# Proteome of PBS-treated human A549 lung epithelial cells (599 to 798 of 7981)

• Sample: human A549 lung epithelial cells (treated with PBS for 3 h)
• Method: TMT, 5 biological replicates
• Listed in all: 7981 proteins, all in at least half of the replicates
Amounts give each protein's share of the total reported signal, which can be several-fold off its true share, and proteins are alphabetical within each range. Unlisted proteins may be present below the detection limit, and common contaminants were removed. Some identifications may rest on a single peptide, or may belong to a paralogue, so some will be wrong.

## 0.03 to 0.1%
• A0AVJ8
• A1L428
• A1YCA4
• A5A5H4
• A6NI16
• A6NNS5
• A8K5L2
• AATF Protein AATF
• ABCF2 ATP-binding cassette sub-family F member 2
• ACACA Acetyl-CoA carboxylase 1
• ACTR1A Alpha-centractin
• ADSS2 Adenylosuccinate synthetase isozyme 2
• AFG2A ATPase family gene 2 protein homolog A
• AHCTF1 Protein ELYS
• AIFM1 Apoptosis-inducing factor 1, mitochondrial
• AIMP1 Aminoacyl tRNA synthase complex-interacting multifunctional protein 1
• AKR1A1 Aldo-keto reductase family 1 member A1
• AKR1B1 Aldo-keto reductase family 1 member B1
• ANKHD1 Ankyrin repeat and KH domain-containing protein 1
• ANXA11 Annexin A11
• AP3B1 AP-3 complex subunit beta-1
• ARCN1 Coatomer subunit delta
• ATP5F1C ATP synthase F(1) complex subunit gamma, mitochondrial
• ATP6V1E1 V-type proton ATPase subunit E 1
• B1ANQ8
• B2R5N9
• B2R6H1
• B2R7R8
• B2RDB5
• B2RMW6
• B3KYB8
• B4DLP7
• B7Z1Q1
• BLVRB Flavin reductase (NADPH)
• BZW1 eIF5-mimic protein 2
• CALD1 Caldesmon
• CBR1 Carbonyl reductase [NADPH] 1
• CD44 CD44 antigen
• CLIC1 Chloride intracellular channel protein 1
• CNDP2 Cytosolic non-specific dipeptidase
• CNN2 Calponin-2
• CNTN1 Contactin-1
• CORO1B Coronin-1B
• COTL1 Coactosin-like protein
• CS Citrate synthase, mitochondrial
• CSTF2T Cleavage stimulation factor subunit 2 tau variant
• CTNNB1 Catenin beta-1
• CUL4B Cullin-4B
• CUX1 Homeobox protein cut-like 1
• DARS1 Aspartate--tRNA ligase, cytoplasmic
• DDX18 ATP-dependent RNA helicase DDX18
• DDX39B Spliceosome RNA helicase DDX39B
• DLD Dihydrolipoyl dehydrogenase, mitochondrial
• DLGAP5 Disks large-associated protein 5
• DNAJB1 DnaJ homolog subfamily B member 1
• DNTTIP2 Deoxynucleotidyltransferase terminal-interacting protein 2
• DSTN Destrin
• ECPAS Proteasome adapter and scaffold protein ECM29
• EIF3D Eukaryotic translation initiation factor 3 subunit D
• EML4 Echinoderm microtubule-associated protein-like 4
• EPS15 Epidermal growth factor receptor substrate 15
• EPS15L1 Epidermal growth factor receptor substrate 15-like 1
• ERLIN2 Erlin-2
• ESYT1 Extended synaptotagmin-1
• FABP5 Fatty acid-binding protein 5
• FKBP5 Peptidyl-prolyl cis-trans isomerase FKBP5
• FUBP3 Far upstream element-binding protein 3
• GIGYF2 GRB10-interacting GYF protein 2
• GLUD1 Glutamate dehydrogenase 1, mitochondrial
• GOT1 Aspartate aminotransferase, cytoplasmic
• GPKOW G-patch domain and KOW motifs-containing protein
• GRSF1 G-rich sequence factor 1
• H2AX Histone H2AX
• HEATR1 HEAT repeat-containing protein 1
• HNRNPAB Heterogeneous nuclear ribonucleoprotein A/B
• HOOK3 Protein Hook homolog 3
• hsa:128
• hsa:1737
• hsa:3028
• hsa:5611
• hsa:6144
• hsa:6222
• hsa:64855
• hsa:7798
• hsa:8667
• hsa:9775
• HSD17B4 Peroxisomal multifunctional enzyme type 2
• IARS2 Isoleucine--tRNA ligase, mitochondrial
• IDH3A Isocitrate dehydrogenase [NAD] subunit alpha, mitochondrial
• IGF2BP3 Insulin-like growth factor 2 mRNA-binding protein 3
• IGF2R Cation-independent mannose-6-phosphate receptor
• KDM3B Lysine-specific demethylase 3B
• KIF21A Kinesin-like protein KIF21A
• LAMC1 Laminin subunit gamma-1
• LASP1 LIM and SH3 domain protein 1
• LIG1 DNA ligase 1
• LMCD1 LIM and cysteine-rich domains protein 1
• LRRC47 Leucine-rich repeat-containing protein 47
• LRRC59 Leucine-rich repeat-containing protein 59
• LUC7L3 Luc7-like protein 3
• MAPRE1 Microtubule-associated protein RP/EB family member 1
• MARS1 Methionine--tRNA ligase, cytoplasmic
• MCM5 DNA replication licensing factor MCM5
• MCM7 DNA replication licensing factor MCM7
• MDN1 Midasin
• MPDZ Multiple PDZ domain protein
• MPRIP Myosin phosphatase Rho-interacting protein
• MRPL12 Large ribosomal subunit protein bL12m
• MTA2 Metastasis-associated protein MTA2
• MTHFD1L Monofunctional C1-tetrahydrofolate synthase, mitochondrial
• NAA10 N-alpha-acetyltransferase 10
• NAA15 N-alpha-acetyltransferase 15, NatA auxiliary subunit
• NAMPT Nicotinamide phosphoribosyltransferase
• NARS1 Asparagine--tRNA ligase, cytoplasmic
• NAT10 RNA cytidine acetyltransferase
• NCAPD2 Condensin complex subunit 1
• NCAPH Condensin complex subunit 2
• NCOR1 Nuclear receptor corepressor 1
• NHERF1 Na(+)/H(+) exchange regulatory cofactor NHE-RF1
• NKRF NF-kappa-B-repressing factor
• NME1 Nucleoside diphosphate kinase A
• NOP56 Nucleolar protein 56
• NOP58 Nucleolar protein 58
• NSF Vesicle-fusing ATPase
• NSFL1C NSFL1 cofactor p47
• NUFIP2 FMR1-interacting protein NUFIP2
• NUP133 Nuclear pore complex protein Nup133
• PAF1 RNA polymerase II-associated factor 1 homolog
• PAICS Bifunctional phosphoribosylaminoimidazole carboxylase/phosphoribosylaminoimidazole succinocarboxamide synthetase
• PARP4 Protein mono-ADP-ribosyltransferase PARP4
• PCK2 Phosphoenolpyruvate carboxykinase [GTP], mitochondrial
• PDLIM1 PDZ and LIM domain protein 1
• PDS5A Sister chromatid cohesion protein PDS5 homolog A
• PEBP1 Phosphatidylethanolamine-binding protein 1
• PFDN5 Prefoldin subunit 5
• PITRM1 Presequence protease, mitochondrial
• PLAA Phospholipase A-2-activating protein
• PPIF Peptidyl-prolyl cis-trans isomerase F, mitochondrial
• PRDX3 Thioredoxin-dependent peroxide reductase, mitochondrial
• PRKAR2A cAMP-dependent protein kinase type II-alpha regulatory subunit
• PSMA5 Proteasome subunit alpha type-5
• PSMA7 Proteasome subunit alpha type-7
• PSMD3 26S proteasome non-ATPase regulatory subunit 3
• PSMD4 26S proteasome non-ATPase regulatory subunit 4
• PSME1 Proteasome activator complex subunit 1
• PXN Paxillin
• PYGL Glycogen phosphorylase, liver form
• RAB1A Ras-related protein Rab-1A
• RAE1 mRNA export factor RAE1
• RAI14 Ankycorbin
• RBM14 RNA-binding protein 14
• RBM17 Splicing factor 45
• RBM25 RNA-binding protein 25
• RBM39 RNA-binding protein 39
• RECQL ATP-dependent DNA helicase Q1
• RIF1 Telomere-associated protein RIF1
• ROCK2 Rho-associated protein kinase 2
• RPL10A Large ribosomal subunit protein uL1
• RPL17 Large ribosomal subunit protein uL22
• RPN1 Dolichyl-diphosphooligosaccharide--protein glycosyltransferase subunit 1
• RPS12 Small ribosomal subunit protein eS12
• RPS8 Small ribosomal subunit protein eS8
• RRM1 Ribonucleoside-diphosphate reductase large subunit
• RRP12 RRP12-like protein
• RSL1D1 Ribosomal L1 domain-containing protein 1
• RTF1 RNA polymerase-associated protein RTF1 homolog
• SAFB2 Scaffold attachment factor B2
• SEC31A Protein transport protein Sec31A
• SFN 14-3-3 protein sigma
• SMARCA5 SWI/SNF-related matrix-associated actin-dependent regulator of chromatin subfamily A member 5
• SMCHD1 Structural maintenance of chromosomes flexible hinge domain-containing protein 1
• SNCG Gamma-synuclein
• SNRPA U1 small nuclear ribonucleoprotein A
• SNW1 SNW domain-containing protein 1
• SNX2 Sorting nexin-2
• SPAG9 C-Jun-amino-terminal kinase-interacting protein 4
• SPATS2L SPATS2-like protein
• SRP72 Signal recognition particle subunit SRP72
• SUB1 Activated RNA polymerase II transcriptional coactivator p15
• SYAP1 Synapse-associated protein 1
• TBCE Tubulin-specific chaperone E
• TES Testin
• TNPO1 Transportin-1
• TTC1 Tetratricopeptide repeat protein 1
• TUBB Tubulin beta chain
• U2AF2 Splicing factor U2AF 65 kDa subunit
• UBAP2 Ubiquitin-associated protein 2
• UBE2N Ubiquitin-conjugating enzyme E2 N
• UBE2O (E3-independent) E2 ubiquitin-conjugating enzyme
• UCHL5 Ubiquitin carboxyl-terminal hydrolase isozyme L5
• VAPA Vesicle-associated membrane protein-associated protein A
• VARS1 Valine--tRNA ligase
• VPS35 Vacuolar protein sorting-associated protein 35
• XPNPEP1 Xaa-Pro aminopeptidase 1
• YBX3 Y-box-binding protein 3
• YWHAH 14-3-3 protein eta
• ZC3H11A Zinc finger CCCH domain-containing protein 11A
• ZC3H15 Zinc finger CCCH domain-containing protein 15
• ZFR Zinc finger RNA-binding protein
• ZYX Zyxin